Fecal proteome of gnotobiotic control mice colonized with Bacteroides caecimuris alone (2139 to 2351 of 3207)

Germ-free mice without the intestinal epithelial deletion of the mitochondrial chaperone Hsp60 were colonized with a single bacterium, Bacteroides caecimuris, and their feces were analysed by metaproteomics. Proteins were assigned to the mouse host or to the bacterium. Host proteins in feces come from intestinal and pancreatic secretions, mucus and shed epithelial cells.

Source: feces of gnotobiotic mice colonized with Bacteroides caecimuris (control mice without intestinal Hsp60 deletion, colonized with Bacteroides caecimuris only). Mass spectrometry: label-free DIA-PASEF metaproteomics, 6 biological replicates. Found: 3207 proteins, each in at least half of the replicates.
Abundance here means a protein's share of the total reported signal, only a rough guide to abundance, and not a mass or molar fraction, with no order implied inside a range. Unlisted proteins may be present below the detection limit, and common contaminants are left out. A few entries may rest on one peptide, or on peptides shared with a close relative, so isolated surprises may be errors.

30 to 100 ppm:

| Gene | Name | Matched species |
| --- | --- | --- |
| A4V03_01580 | ATP-dependent DNA helicase RecG | Bacteroides caecimuris |
| A4V03_03025 | RagB/SusD family nutrient uptake outer membrane protein | Bacteroides caecimuris |
| A4V03_04710 | Tat pathway signal sequence | Bacteroides caecimuris |
| A4V03_07710 | DNA primase | Bacteroides caecimuris |
| A4V03_19135 | Haloacid dehalogenase | Bacteroides caecimuris |
| A4V03_20125 | DUF3316 domain-containing protein | Bacteroides caecimuris |
| coaD | Phosphopantetheine adenylyltransferase | Bacteroides caecimuris |
| dnaX | DNA polymerase III subunit gamma/tau | Bacteroides caecimuris |
| Entpd8 | Ectonucleoside triphosphate diphosphohydrolase 8 | Mus musculus |
| Hexa | Beta-hexosaminidase subunit alpha | Mus musculus |
| Pbsn | Probasin | Mus musculus |
| Psca | Prostate stem cell antigen | Mus musculus |
| Rps16 | Small ribosomal subunit protein uS9 | Mus musculus |

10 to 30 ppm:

| Symbol | Protein name | Organism |
| --- | --- | --- |
| A4V03_00015 | Oxidoreductase | Bacteroides caecimuris |
| A4V03_00165 | Peptidyl-prolyl cis-trans isomerase | Bacteroides caecimuris |
| A4V03_00295 | Amidase | Bacteroides caecimuris |
| A4V03_00375 | Cation:proton antiporter | Bacteroides caecimuris |
| A4V03_00400 | Uncharacterized protein | Bacteroides caecimuris |
| A4V03_00495 | Neuraminidase | Bacteroides caecimuris |
| A4V03_00610 | Glycosyl transferase family 2 | Bacteroides caecimuris |
| A4V03_01175 | ABC transporter permease | Bacteroides caecimuris |
| A4V03_01230 | Organic solvent tolerance-like N-terminal domain-containing protein | Bacteroides caecimuris |
| A4V03_02005 | ABC transporter ATP-binding protein | Bacteroides caecimuris |
| A4V03_02045 | 4Fe-4S dicluster domain-containing protein | Bacteroides caecimuris |
| A4V03_02135 | Glycosyl hydrolase family 88 | Bacteroides caecimuris |
| A4V03_02345 | Rhamnogalacturonan acetylesterase | Bacteroides caecimuris |
| A4V03_02605 | PhoH-like protein | Bacteroides caecimuris |
| A4V03_03060 | RNA-directed DNA polymerase | Bacteroides caecimuris |
| A4V03_03420 | pyridoxal kinase | Bacteroides caecimuris |
| A4V03_04240 | Uncharacterized protein | Bacteroides caecimuris |
| A4V03_04435 | LysR family transcriptional regulator | Bacteroides caecimuris |
| A4V03_04465 | Uncharacterized protein | Bacteroides caecimuris |
| A4V03_04635 | ATP-binding protein | Bacteroides caecimuris |
| A4V03_05025 | Nucleotidyl transferase AbiEii/AbiGii toxin family protein | Bacteroides caecimuris |
| A4V03_05430 | DUF1016 family protein | Bacteroides caecimuris |
| A4V03_05890 | Uncharacterized protein | Bacteroides caecimuris |
| A4V03_06335 | Omega-amidase YafV | Bacteroides caecimuris |
| A4V03_06360 | TolC family protein | Bacteroides caecimuris |
| A4V03_06365 | Efflux transporter periplasmic adaptor subunit | Bacteroides caecimuris |
| A4V03_06420 | Glycosyl hydrolase | Bacteroides caecimuris |
| A4V03_06615 | Phage holin family protein | Bacteroides caecimuris |
| A4V03_06720 | Indolepyruvate oxidoreductase | Bacteroides caecimuris |
| A4V03_06765 | Tat pathway signal protein | Bacteroides caecimuris |
| A4V03_07085 | Cytochrome C oxidase assembly protein | Bacteroides caecimuris |
| A4V03_07105 | UDP-N-acetylglucosamine 2-epimerase (Non-hydrolyzing) | Bacteroides caecimuris |
| A4V03_07360 | DUF4923 domain-containing protein | Bacteroides caecimuris |
| A4V03_07850 | Chromosome partitioning protein ParA | Bacteroides caecimuris |
| A4V03_08125 | Phosphoadenosine phosphosulfate sulfurtransferase | Bacteroides caecimuris |
| A4V03_08290 | CinA-like protein | Bacteroides caecimuris |
| A4V03_08680 | Uncharacterized protein | Bacteroides caecimuris |
| A4V03_08780 | MFS transporter | Bacteroides caecimuris |
| A4V03_08805 | Outer membrane protein assembly factor | Bacteroides caecimuris |
| A4V03_08955 | Phosphatidylinositol-4-phosphate 5-kinase | Bacteroides caecimuris |
| A4V03_08960 | Peptidase M16 | Bacteroides caecimuris |
| A4V03_09290 | Uracil permease | Bacteroides caecimuris |
| A4V03_09310 | N-acetylglucosamine-6-phosphate deacetylase | Bacteroides caecimuris |
| A4V03_09385 | Uncharacterized protein | Bacteroides caecimuris |
| A4V03_09555 | Uncharacterized protein | Bacteroides caecimuris |
| A4V03_09590 | Pseudouridine synthase | Bacteroides caecimuris |
| A4V03_09965 | LicD family protein | Bacteroides caecimuris |
| A4V03_09980 | 2-dehydropantoate 2-reductase | Bacteroides caecimuris |
| A4V03_10535 | V-type ATP synthase subunit D | Bacteroides caecimuris |
| A4V03_10750 | Iron dicitrate transport regulator FecR | Bacteroides caecimuris |
| A4V03_10920 | Rpn family recombination-promoting nuclease/putative transposase | Bacteroides caecimuris |
| A4V03_11400 | Glycosyl transferase family 2 | Bacteroides caecimuris |
| A4V03_11515 | Sigma-54-dependent Fis family transcriptional regulator | Bacteroides caecimuris |
| A4V03_11750 | Uncharacterized protein | Bacteroides caecimuris |
| A4V03_12200 | Molybdenum ABC transporter ATP-binding protein | Bacteroides caecimuris |
| A4V03_13205 | Outer membrane protein beta-barrel domain-containing protein | Bacteroides caecimuris |
| A4V03_13210 | Putative carbohydrate metabolism domain-containing protein | Bacteroides caecimuris |
| A4V03_13420 | Uncharacterized protein | Bacteroides caecimuris |
| A4V03_14065 | DUF4350 domain-containing protein | Bacteroides caecimuris |
| A4V03_14180 | Glycoside hydrolase | Bacteroides caecimuris |
| A4V03_14655 | Protease | Bacteroides caecimuris |
| A4V03_14715 | RagB/SusD family nutrient uptake outer membrane protein | Bacteroides caecimuris |
| A4V03_14835 | Dihydroorotate dehydrogenase | Bacteroides caecimuris |
| A4V03_14935 | Alpha/beta hydrolase fold-3 domain-containing protein | Bacteroides caecimuris |
| A4V03_15025 | RagB/SusD family nutrient uptake outer membrane protein | Bacteroides caecimuris |
| A4V03_15500 | beta-N-acetylhexosaminidase | Bacteroides caecimuris |
| A4V03_15590 | Type I restriction modification DNA specificity domain-containing protein | Bacteroides caecimuris |
| A4V03_16140 | Uncharacterized protein | Bacteroides caecimuris |
| A4V03_16145 | IPT/TIG domain-containing protein | Bacteroides caecimuris |
| A4V03_16150 | SusC/RagA family protein | Bacteroides caecimuris |
| A4V03_16160 | Uncharacterized protein | Bacteroides caecimuris |
| A4V03_16470 | 3-deoxy-D-manno-octulosonic acid transferase | Bacteroides caecimuris |
| A4V03_16800 | Uncharacterized protein | Bacteroides caecimuris |
| A4V03_17475 | Glycoside hydrolase | Bacteroides caecimuris |
| A4V03_17675 | Glycosyltransferase | Bacteroides caecimuris |
| A4V03_17770 | Peptidase S41 | Bacteroides caecimuris |
| A4V03_17815 | AraC family transcriptional regulator | Bacteroides caecimuris |
| A4V03_17875 | NAD-dependent dehydratase | Bacteroides caecimuris |
| A4V03_17890 | histidine kinase | Bacteroides caecimuris |
| A4V03_18025 | DUF1735 domain-containing protein | Bacteroides caecimuris |
| A4V03_18725 | Polysaccharide biosynthesis protein | Bacteroides caecimuris |
| A4V03_19205 | Glycosyl transferase family 1 | Bacteroides caecimuris |
| A4V03_19210 | Glycosyltransferase | Bacteroides caecimuris |
| A4V03_19255 | Glycosyltransferase | Bacteroides caecimuris |
| A4V03_19260 | Glycosyltransferase | Bacteroides caecimuris |
| A4V03_19275 | Glycosyl transferase family A | Bacteroides caecimuris |
| A4V03_19295 | MAC/Perforin domain-containing protein | Bacteroides caecimuris |
| A4V03_19315 | Helicase | Bacteroides caecimuris |
| A4V03_19375 | RNA polymerase subunit sigma-70 | Bacteroides caecimuris |
| A4V03_19585 | Cell division protein FtsQ | Bacteroides caecimuris |
| A4V03_19770 | Glutaminase | Bacteroides caecimuris |
| A4V03_20120 | Peptidase S41 | Bacteroides caecimuris |
| A4V03_20215 | Restriction endonuclease subunit S | Bacteroides caecimuris |
| A4V03_20500 | Secondary thiamine-phosphate synthase | Bacteroides caecimuris |
| Acta2/Actc1 | Actin, aortic smooth muscle | Mus musculus |
| Adk | Adenosine kinase | Mus musculus |
| Aga | N(4)-(beta-N-acetylglucosaminyl)-L-asparaginase | Mus musculus |
| Akr1e2 | 1,5-anhydro-D-fructose reductase | Mus musculus |
| Aldh3b2/Aldh3b1 | Aldehyde dehydrogenase family 3 member B2 | Mus musculus |
| Aox4 | Aldehyde oxidase 4 | Mus musculus |
| Arf6 | ADP-ribosylation factor 6 | Mus musculus |
| Atp6v1a | V-type proton ATPase catalytic subunit A | Mus musculus |
| Bche | Cholinesterase | Mus musculus |
| Cab39 | Calcium-binding protein 39 | Mus musculus |
| Canx | Calnexin | Mus musculus |
| Capn1 | Calpain-1 catalytic subunit | Mus musculus |
| Cat | Catalase | Mus musculus |
| Cblif | Cobalamin binding intrinsic factor | Mus musculus |
| cmk | Cytidylate kinase | Bacteroides caecimuris |
| Crocc2 | Ciliary rootlet coiled-coil protein 2 | Mus musculus |
| Ctnna1 | Catenin alpha-1 | Mus musculus |
| Ctsh | Pro-cathepsin H | Mus musculus |
| Ctsz | Cathepsin Z | Mus musculus |
| cutC | PF03932 family protein CutC | Bacteroides caecimuris |
| dacA | Diadenylate cyclase | Bacteroides caecimuris |
| Ddost | Dolichyl-diphosphooligosaccharide--protein glycosyltransferase 48 kDa subunit | Mus musculus |
| Dstn | Destrin | Mus musculus |
| Eef1b | Elongation factor 1-beta | Mus musculus |
| Eif6 | Eukaryotic translation initiation factor 6 | Mus musculus |
| Fgb | Fibrinogen beta chain | Mus musculus |
| Fuca1 | Tissue alpha-L-fucosidase | Mus musculus |
| Galnt7 | N-acetylgalactosaminyltransferase 7 | Mus musculus |
| Gbe1 | 1,4-alpha-glucan-branching enzyme | Mus musculus |
| Gda | Guanine deaminase | Mus musculus |
| Gdi2 | Rab GDP dissociation inhibitor beta | Mus musculus |
| Gnb2 | Guanine nucleotide-binding protein G(I)/G(S)/G(T) subunit beta-2 | Mus musculus |
| Gpx4 | Phospholipid hydroperoxide glutathione peroxidase GPX4 | Mus musculus |
| Gsdma | Gasdermin-A | Mus musculus |
| Gstm2 | Glutathione S-transferase Mu 2 | Mus musculus |
| H1-2/H1-3 | Histone H1.2 | Mus musculus |
| Hm13 | Signal peptide peptidase | Mus musculus |
| Hnrnpa1 | Heterogeneous nuclear ribonucleoprotein A1 | Mus musculus |
| Hnrnpa2b1 | Heterogeneous nuclear ribonucleoproteins A2/B1 | Mus musculus |
| Hsd17b11 | Estradiol 17-beta-dehydrogenase 11 | Mus musculus |
| Hsp90aa1/Hsp90ab1 | Heat shock protein HSP 90-alpha | Mus musculus |
| Hsp90b1/Hsp90ab1 | Endoplasmin | Mus musculus |
| Ier5 | Immediate early response gene 5 protein | Mus musculus |
| Igkv9-120 | Immunoglobulin kappa chain variable 9-120 | Mus musculus |
| infA | Translation initiation factor IF-1 | Bacteroides caecimuris |
| Litaf | Lipopolysaccharide-induced tumor necrosis factor-alpha factor homolog | Mus musculus |
| Lpcat3 | Lysophospholipid acyltransferase 5 | Mus musculus |
| lpxK | Tetraacyldisaccharide 4'-kinase | Bacteroides caecimuris |
| Lsr | Lipolysis-stimulated lipoprotein receptor | Mus musculus |
| maf | dTTP/UTP pyrophosphatase | Bacteroides caecimuris |
| Mat2b | Methionine adenosyltransferase 2 subunit beta | Mus musculus |
| Mbl2 | Mannose-binding protein C | Mus musculus |
| Mmp7 | Matrilysin | Mus musculus |
| Mup3/Mup4 | Major urinary protein 3 | Mus musculus |
| Myl12b | Myosin regulatory light chain 12B | Mus musculus |
| nadD | Probable nicotinate-nucleotide adenylyltransferase | Bacteroides caecimuris |
| nhaA | Na(+)/H(+) antiporter NhaA | Bacteroides caecimuris |
| Nhlrc3 | NHL repeat-containing protein 3 | Mus musculus |
| Npepps | Puromycin-sensitive aminopeptidase | Mus musculus |
| nqrD | Na(+)-translocating NADH-quinone reductase subunit D | Bacteroides caecimuris |
| Nudt6 | Nucleoside diphosphate-linked moiety X motif 6 | Mus musculus |
| P01654 | Ig kappa chain V-III region PC 2880/PC 1229 | Mus musculus |
| P01746 | Ig heavy chain V region 93G7 | Mus musculus |
| Pbld2 | Phenazine biosynthesis-like domain-containing protein 2 | Mus musculus |
| Pdzk1 | Na(+)/H(+) exchange regulatory cofactor NHE-RF3 | Mus musculus |
| Pex3 | Peroxisomal biogenesis factor 3 | Mus musculus |
| Plpp1 | Phospholipid phosphatase 1 | Mus musculus |
| Plxnb2 | Plexin-B2 | Mus musculus |
| Ppp1ca/Ppp1cb/Ppp1cc | Serine/threonine-protein phosphatase PP1-alpha catalytic subunit | Mus musculus |
| Ppt1 | Palmitoyl-protein thioesterase 1 | Mus musculus |
| Psen1 | Presenilin-1 | Mus musculus |
| Psmb8 | Proteasome subunit beta type-8 | Mus musculus |
| Rab11b | Ras-related protein Rab-11B | Mus musculus |
| Rab2a | Ras-related protein Rab-2A | Mus musculus |
| rbsK | Ribokinase | Bacteroides caecimuris |
| Retnlb | Resistin-like beta | Mus musculus |
| rex | Redox-sensing transcriptional repressor Rex | Bacteroides caecimuris |
| Rpl10a | Large ribosomal subunit protein uL1 | Mus musculus |
| Rpp40 | Ribonuclease P protein subunit p40 | Mus musculus |
| Rps2 | Small ribosomal subunit protein uS5 | Mus musculus |
| Rps28 | Small ribosomal subunit protein eS28 | Mus musculus |
| ruvA | Holliday junction branch migration complex subunit RuvA | Bacteroides caecimuris |
| S100a11 | Protein S100-A11 | Mus musculus |
| Samm50 | Sorting and assembly machinery component 50 homolog | Mus musculus |
| sbcD | Nuclease SbcCD subunit D | Bacteroides caecimuris |
| Scin | Scinderin | Mus musculus |
| Serinc2 | Serine incorporator 2 | Mus musculus |
| Serpinb8 | Serpin B8 | Mus musculus |
| Sidt2 | SID1 transmembrane family member 2 | Mus musculus |
| Slc25a24 | Mitochondrial adenyl nucleotide antiporter SLC25A24 | Mus musculus |
| Slc30a7 | Zinc transporter 7 | Mus musculus |
| Slc5a8 | Sodium-coupled monocarboxylate transporter 1 | Mus musculus |
| Slc9a3 | Sodium/hydrogen exchanger 3 | Mus musculus |
| Tagln2 | Transgelin-2 | Mus musculus |
| Tars1 | Threonine--tRNA ligase 1, cytoplasmic | Mus musculus |
| Tmc4 | Voltage-gated chloride channel TMC4 | Mus musculus |
| Tomm40 | Mitochondrial import receptor subunit TOM40 homolog | Mus musculus |
| trkA | Trk system potassium uptake protein TrkA | Bacteroides caecimuris |
| truA | tRNA pseudouridine synthase A | Bacteroides caecimuris |
| Tubb5 | Tubulin beta-5 chain | Mus musculus |
| Uqcrh | Cytochrome b-c1 complex subunit 6, mitochondrial | Mus musculus |
| uvrB | UvrABC system protein B | Bacteroides caecimuris |
| Vcp | Transitional endoplasmic reticulum ATPase | Mus musculus |
| Vim | Vimentin | Mus musculus |
| Vps16 | Vacuolar protein sorting-associated protein 16 homolog | Mus musculus |
| Wdr62 | WD repeat-containing protein 62 | Mus musculus |